Arabidopsis thaliana At2g15900 – Sorting nexin-13 [AT2G15900]

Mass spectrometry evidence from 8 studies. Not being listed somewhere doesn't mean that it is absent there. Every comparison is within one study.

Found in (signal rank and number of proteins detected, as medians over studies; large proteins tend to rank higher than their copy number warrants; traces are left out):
cell suspension culture — #2600 of 4800 (1 study)
root — #3600 of 7600 (3 studies, 2100 to 4900)
whole plant — #4400 of 10000 (1 study)
shoot — #3600 of 6100 (2 studies, 3300 to 4000)

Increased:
150 mM NaCl for 2 days vs untreated, in Col-0, in seedlings of Arabidopsis thaliana Col-0: 4.1-fold (n=3)
nitrogen starvation vs control with nitrogen, in atg5 knockout, in Arabidopsis thaliana plants: 1.5-fold (n=4)

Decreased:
heterozygous uS10c deletion vs wild type, in 3-day-old Arabidopsis thaliana seedlings: 4.8-fold (n=3)